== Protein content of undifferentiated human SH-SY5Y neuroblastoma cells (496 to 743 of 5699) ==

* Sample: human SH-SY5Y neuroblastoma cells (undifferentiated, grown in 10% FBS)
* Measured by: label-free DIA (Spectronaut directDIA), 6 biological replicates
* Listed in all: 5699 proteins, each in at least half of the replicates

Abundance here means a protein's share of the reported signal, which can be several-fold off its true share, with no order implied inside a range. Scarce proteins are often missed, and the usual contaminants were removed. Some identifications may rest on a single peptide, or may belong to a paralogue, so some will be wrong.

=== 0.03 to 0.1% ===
Gene,Protein name
ACAA2,"3-ketoacyl-CoA thiolase, mitochondrial"
AK2,"Adenylate kinase 2, mitochondrial"
ALDH18A1,Delta-1-pyrroline-5-carboxylate synthase
ALDOC,Fructose-bisphosphate aldolase C
ANP32B,Acidic leucine-rich nuclear phosphoprotein 32 family member B
APMAP,Adipocyte plasma membrane-associated protein
ARCN1,Coatomer subunit delta
ARPC5,Actin-related protein 2/3 complex subunit 5
ASNS,Asparagine synthetase [glutamine-hydrolyzing]
ATP6V0D1,V-type proton ATPase subunit d 1
BASP1,Brain acid soluble protein 1
BIRC6,Dual E2 ubiquitin-conjugating enzyme/E3 ubiquitin-protein ligase BIRC6
BZW1,eIF5-mimic protein 2
CAPNS1,Calpain small subunit 1
CAPRIN1,Caprin-1
CAPZA2,F-actin-capping protein subunit alpha-2
CHAMP1,Chromosome alignment-maintaining phosphoprotein 1
CLNS1A,Methylosome subunit pICln
CMSS1,Protein CMSS1
COX7A2,"Cytochrome c oxidase subunit 7A2, mitochondrial"
CPSF6,Cleavage and polyadenylation specificity factor subunit 6
CRKL,Crk-like protein
DCTN2,Dynactin subunit 2
DIABLO,Diablo IAP-binding mitochondrial protein
DSP,Desmoplakin
DYNC1H1,Cytoplasmic dynein 1 heavy chain 1
ECH1,"Delta(3,5)-Delta(2,4)-dienoyl-CoA isomerase, mitochondrial"
EIF3E,Eukaryotic translation initiation factor 3 subunit E
EIF3F,Eukaryotic translation initiation factor 3 subunit F
EIF3I,Eukaryotic translation initiation factor 3 subunit I
EIF3M,Eukaryotic translation initiation factor 3 subunit M
EML4,Echinoderm microtubule-associated protein-like 4
ENAH,Protein enabled homolog
ERH,Enhancer of rudimentary homolog
EWSR1,RNA-binding protein EWS
FBL,rRNA 2'-O-methyltransferase fibrillarin
FEN1,Flap endonuclease 1
G6PD,Glucose-6-phosphate 1-dehydrogenase
GBA1,Lysosomal acid glucosylceramidase
GET3,ATPase GET3
GLUD1,"Glutamate dehydrogenase 1, mitochondrial"
HADHA,"Trifunctional enzyme subunit alpha, mitochondrial"
INA,Alpha-internexin
KLC1,Kinesin light chain 1
LTA4H,Leukotriene A-4 hydrolase
MAP4K4,Mitogen-activated protein kinase kinase kinase kinase 4
MAPK15,Mitogen-activated protein kinase 15
MAPRE1,Microtubule-associated protein RP/EB family member 1
ME2,"NAD-dependent malic enzyme, mitochondrial"
MSH2,DNA mismatch repair protein Msh2
MYEF2,Myelin expression factor 2
MYH9,Myosin-9
NADK2,"NAD kinase 2, mitochondrial"
NAPA,Alpha-soluble NSF attachment protein
NCAM1,Neural cell adhesion molecule 1
NUDT21,Cleavage and polyadenylation specificity factor subunit 5
PAFAH1B1,Platelet-activating factor acetylhydrolase IB subunit beta
PAK2,Serine/threonine-protein kinase PAK 2
PCBD1,Pterin-4-alpha-carbinolamine dehydratase
PDAP1,28 kDa heat- and acid-stable phosphoprotein
PGLS,6-phosphogluconolactonase
PLEC,Plectin
PPIF,"Peptidyl-prolyl cis-trans isomerase F, mitochondrial"
PRKCH/PRKCE,Protein kinase C eta type
PSMA3,Proteasome subunit alpha type-3
PSMB1,Proteasome subunit beta type-1
PSMB2,Proteasome subunit beta type-2
PSMB5,Proteasome subunit beta type-5
PSMB6,Proteasome subunit beta type-6
PSMC1,26S proteasome regulatory subunit 4
PSMD8,26S proteasome non-ATPase regulatory subunit 8
RAC1,Ras-related C3 botulinum toxin substrate 1
RALYL,RNA-binding Raly-like protein
RBM39,RNA-binding protein 39
RPA2,Replication protein A 32 kDa subunit
RPL19,Large ribosomal subunit protein eL19
RPLP1,Large ribosomal subunit protein P1
RPS11,Small ribosomal subunit protein uS17
RPS20,Small ribosomal subunit protein uS10
RPS27L,Ribosomal protein eS27-like
SERPINH1,Serpin H1
SF3A1,Splicing factor 3A subunit 1
SF3B1,Splicing factor 3B subunit 1
SLC25A13,"Electrogenic aspartate/glutamate antiporter SLC25A13, mitochondrial"
SNRNP40,U5 small nuclear ribonucleoprotein 40 kDa protein
SNRPGP15/SNRPG,Putative small nuclear ribonucleoprotein G-like protein 15
SSB,Lupus La protein
TARDBP,TAR DNA-binding protein 43
TIA1,Cytotoxic granule associated RNA binding protein TIA1
TNPO1,Transportin-1
TPM1,"Tropomyosin 1 (Alpha), isoform CRA_m"
TRA2B,Transformer-2 protein homolog beta
TRMT112,Multifunctional methyltransferase subunit TRM112-like protein
TXNDC17,Thioredoxin domain-containing protein 17
TYMS,Thymidylate synthase
U2AF2,Splicing factor U2AF 65 kDa subunit
UBE2D3/UBE2D2,Ubiquitin-conjugating enzyme E2 D3
UBE2I,SUMO-conjugating enzyme UBC9
UBE2K,Ubiquitin-conjugating enzyme E2 K
UQCRC1,"Cytochrome b-c1 complex subunit 1, mitochondrial"
VDAC1,Non-selective voltage-gated ion channel VDAC1
VDAC2,Non-selective voltage-gated ion channel VDAC2
VPS35,Vacuolar protein sorting-associated protein 35
WDR82,WD repeat-containing protein 82

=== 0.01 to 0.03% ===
Symbol,Name
AARS1,"Alanine--tRNA ligase, cytoplasmic"
ABCE1,ATP-binding cassette sub-family E member 1
ACIN1,Apoptotic chromatin condensation inducer in the nucleus
ACO2,"Aconitate hydratase, mitochondrial"
ACTL6A,Actin-like protein 6A
ACTN4,Alpha-actinin-4
ACTR1A,Alpha-centractin
AHNAK,Neuroblast differentiation-associated protein AHNAK
AIMP2,Aminoacyl tRNA synthase complex-interacting multifunctional protein 2
AK1,Adenylate kinase isoenzyme 1
ALDH9A1,4-trimethylaminobutyraldehyde dehydrogenase
ALYREF,THO complex subunit 4
ANO10,Anoctamin-10
ANXA6,Annexin A6
APEX1,DNA repair nuclease/redox regulator APEX1
ARL3,ADP-ribosylation factor-like protein 3
ATP1B1,Sodium/potassium-transporting ATPase subunit beta-1
ATP2B1,Plasma membrane calcium-transporting ATPase 1
ATP5ME,"ATP synthase F(0) complex subunit e, mitochondrial"
ATP5MG,"ATP synthase F(0) complex subunit g, mitochondrial"
BSG,Basigin
CAD,Multifunctional protein CAD
CALD1,Caldesmon
CAPZA1,F-actin-capping protein subunit alpha-1
CBS,Cystathionine beta-synthase
CBX1,Chromobox protein homolog 1
CBX5,Chromobox protein homolog 5
CHCHD3,MICOS complex subunit MIC19
CKMT1A,"Creatine kinase U-type, mitochondrial"
CNPY2,Protein canopy homolog 2
COX5A,"Cytochrome c oxidase subunit 5A, mitochondrial"
CPSF2,Cleavage and polyadenylation specificity factor subunit 2
CSTF2,Cleavage stimulation factor subunit 2
CTPS1,CTP synthase 1
CYCS,Cytochrome c
DDT,D-dopachrome decarboxylase
DDX17,Probable ATP-dependent RNA helicase DDX17
DDX21,Nucleolar RNA helicase 2
DDX6,Probable ATP-dependent RNA helicase DDX6
DNAJA1,DnaJ homolog subfamily A member 1
DNAJA2,DnaJ homolog subfamily A member 2
DNAJB1,DnaJ homolog subfamily B member 1
DNM1L,Dynamin-1-like protein
DSTN,Destrin
EIF2S3,Eukaryotic translation initiation factor 2 subunit 3
EIF3A,Eukaryotic translation initiation factor 3 subunit A
EIF3B,Eukaryotic translation initiation factor 3 subunit B
ESD,S-formylglutathione hydrolase
FABP5,Fatty acid-binding protein 5
FARSB,Phenylalanine--tRNA ligase beta subunit
FDPS,Farnesyl pyrophosphate synthase
FUBP3,Far upstream element-binding protein 3
G3BP1,Ras GTPase-activating protein-binding protein 1
GARS1,Glycine--tRNA ligase
GDF15,Growth/differentiation factor 15
GLOD4,Glyoxalase domain-containing protein 4
GNS,N-acetylglucosamine-6-sulfatase
GRB2,Growth factor receptor-bound protein 2
GRSF1,G-rich sequence factor 1
H2AC21,Histone H2A type 2-B
HCFC1,Host cell factor 1
HDGFL2,Hepatoma-derived growth factor-related protein 2
HNRNPH2,Heterogeneous nuclear ribonucleoprotein H2
HPRT1,Hypoxanthine-guanine phosphoribosyltransferase
IARS1,"Isoleucine--tRNA ligase, cytoplasmic"
IPO7,Importin-7
JPT1,Jupiter microtubule associated homolog 1
LANCL1,Glutathione S-transferase LANCL1
MAD2L1,Mitotic spindle assembly checkpoint protein MAD2A
MAP1B,Microtubule-associated protein 1B
MPST,3-mercaptopyruvate sulfurtransferase
MTA1,Metastasis-associated protein MTA1
MTCL2,Microtubule cross-linking factor 2
NAMPT,Nicotinamide phosphoribosyltransferase
NAP1L1,Nucleosome assembly protein 1-like 1
NARS1,"Asparagine--tRNA ligase, cytoplasmic"
NAXE,NAD(P)H-hydrate epimerase
NCBP1,Nuclear cap-binding protein subunit 1
NCSTN,Nicastrin
NES,Nestin
NIPSNAP2,Protein NipSnap homolog 2
NRCAM,Neuronal cell adhesion molecule
NSFL1C,NSFL1 cofactor p47
NUP188,Nucleoporin NUP188
OTUB1,Ubiquitin thioesterase OTUB1
PABPC4,Polyadenylate-binding protein
PARP1,Poly [ADP-ribose] polymerase 1
PDCD6,Programmed cell death protein 6
PDCD6IP,Programmed cell death 6-interacting protein
PDE4D,"3',5'-cyclic-AMP phosphodiesterase 4D"
PFKM,"ATP-dependent 6-phosphofructokinase, muscle type"
PGM1,Phosphoglucomutase-1
POU6F2,"POU domain, class 6, transcription factor 2"
PPIH,Peptidyl-prolyl cis-trans isomerase H
PPIL1,Peptidyl-prolyl cis-trans isomerase-like 1
PPM1G,Protein phosphatase 1G
PPP1CB,Serine/threonine-protein phosphatase PP1-beta catalytic subunit
PRKCA,Protein kinase C alpha type
PSAT1,Phosphoserine aminotransferase
PSMB3,Proteasome subunit beta type-3
PSMC6,26S proteasome regulatory subunit 10B
PSMD1,26S proteasome non-ATPase regulatory subunit 1
PSMD12,26S proteasome non-ATPase regulatory subunit 12
PSMD13,26S proteasome non-ATPase regulatory subunit 13
PSMD14,26S proteasome non-ATPase regulatory subunit 14
PSMD2,26S proteasome non-ATPase regulatory subunit 2
PSPC1,Paraspeckle component 1
PTPA,Serine/threonine-protein phosphatase 2A activator
PUF60,Poly(U)-binding-splicing factor PUF60
QARS1,Glutamine--tRNA ligase
RAD50,DNA repair protein RAD50
RANGAP1,Ran GTPase-activating protein 1
RBBP4,Histone-binding protein RBBP4
RBM4,RNA-binding protein 4
RCC1,Regulator of chromosome condensation
RNH1,Ribonuclease inhibitor
RPL21,Large ribosomal subunit protein eL21
RPS5,Small ribosomal subunit protein uS7
SAE1,SUMO-activating enzyme subunit 1
SARNP,SAP domain-containing ribonucleoprotein
SCP2,Sterol carrier protein 2
SCRN1,Secernin-1
SEC31A,Protein transport protein Sec31A
SEPTIN7,Septin-7
SF3A3,Splicing factor 3A subunit 3
SFXN1,Sideroflexin-1
SNRPC,U1 small nuclear ribonucleoprotein C
SRM,Spermidine synthase
SRP14,Signal recognition particle 14 kDa protein
SRRT,Serrate RNA effector molecule homolog
TAGLN3,Transgelin-3
TALDO1,Transaldolase
TPR,Nucleoprotein TPR
TPT1,Translationally-controlled tumor protein
TXNDC12,Thioredoxin domain-containing protein 12
UACA,Uveal autoantigen with coiled-coil domains and ankyrin repeats
UBAP2L,Ubiquitin-associated protein 2-like
UQCRC2,"Cytochrome b-c1 complex subunit 2, mitochondrial"
UQCRFS1,"Cytochrome b-c1 complex subunit Rieske, mitochondrial"
VPS26A,Vacuolar protein sorting-associated protein 26A
VTA1,Vacuolar protein sorting-associated protein VTA1 homolog
WDR12,Ribosome biogenesis protein WDR12
XPO1,Exportin-1
YARS1,"Tyrosine--tRNA ligase, cytoplasmic"